**Drug-sensitive protein 1 (YA61) in Homo sapiens**

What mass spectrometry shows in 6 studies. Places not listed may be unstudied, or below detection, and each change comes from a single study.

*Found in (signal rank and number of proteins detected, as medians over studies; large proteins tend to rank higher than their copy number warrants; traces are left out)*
- Caki-1 cells; rank 170 of 1200 (1 study)
- coronary artery smooth muscle cells; rank 450 of 4000 (1 study)
- pancreatic ductal adenocarcinoma cells; rank 270 of 1400 (1 study)
- LM2 cells; rank 2800 of 7400 (1 study)

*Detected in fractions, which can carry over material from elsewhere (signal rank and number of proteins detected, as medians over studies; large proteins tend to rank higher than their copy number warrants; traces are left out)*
- A549 cells, late endosomes (Homo sapiens with Influenza A virus); rank 52 of 7200 (1 study)
- A549 cells, early endosomes (Homo sapiens with Influenza A virus); rank 210 of 7400 (1 study)

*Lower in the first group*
- human HT-29 colorectal adenocarcinoma cells | 25 µM mitragynine (24 h) vs DMSO vehicle | 2.4× (n=5)
- human HT-29 colorectal adenocarcinoma cells | 50 µM mitragynine (24 h) vs DMSO vehicle | 2.3× (n=5)

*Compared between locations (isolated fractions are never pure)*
- Homo sapiens A549 cells | late vs early endosomes, infected without amphotericin B | 4.4× higher (n=3)